**Saccharomyces cerevisiae PDC5 Pyruvate decarboxylase isozyme 2**

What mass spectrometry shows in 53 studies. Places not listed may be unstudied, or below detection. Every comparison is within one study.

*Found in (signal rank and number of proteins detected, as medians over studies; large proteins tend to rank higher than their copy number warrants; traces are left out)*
* yeast bread (Triticum aestivum with Saccharomyces cerevisiae): #100 of 1400 (1 study)
* cultured cells: #590 of 3000 (48 studies, middle half 290 to 1400)

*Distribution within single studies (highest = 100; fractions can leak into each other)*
* fractions of cultured cells: cytosol 100, 1,000 g pellet 79, 24,000 g pellet 55, 12,000 g pellet 41

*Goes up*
* Saccharomyces cerevisiae P1 strain colonies grown 4 days on GMA medium | psr1 psr2 double deletion vs wild type | 1.8x (n=3)
* Saccharomyces cerevisiae chemostat cultures at dilution rate 0.2 per hour | nitrogen limitation (C/N 30) vs carbon limitation | 9.3x (n=2)
* Saccharomyces cerevisiae chemostat cultures at dilution rate 0.2 per hour | nitrogen limitation (C/N 50) vs carbon limitation | 30x (n=2)
* Saccharomyces cerevisiae chemostat cultures at dilution rate 0.2 per hour | nitrogen limitation (C/N 115) vs carbon limitation | 16x (n=2)
* Saccharomyces cerevisiae W303-derived yeast cells | pho81 deletion vs wild type, both under phosphate starvation | 1.8x (n=3)
* Saccharomyces cerevisiae W303-derived yeast cells | atg13 pho81 double deletion vs wild type, both under phosphate starvation | 1.9x (n=3)
* clarified lysate of Saccharomyces cerevisiae BY4742 cells from log-phase culture | desiccated and rehydrated soluble fraction vs total lysate | 1.9x (n=3)
* whole-cell homogenate of Saccharomyces cerevisiae (strain SSY122) cells grown in SCD medium | 2 ug/ml tunicamycin (3 h) vs untreated | quantified only in tunicamycin (n=3)
* haploid Saccharomyces cerevisiae cells grown in SCD medium | prior heat shock vs no heat shock, 1 h glucose starvation with antimycin A | 1.6x (n=4)

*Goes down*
* Saccharomyces cerevisiae BY4741 yeast cells | spe1 deletion vs wild type, both under 6 h nitrogen starvation | 2x (n=4)
* exponentially growing Saccharomyces cerevisiae W303 cells in YEPD medium at 25 °C | ubc4 deletion vs wild type | 1.5x (n=3)
* whole cells of Saccharomyces cerevisiae strain BY4741 | oleate vs glucose as carbon source | 20x (n=4)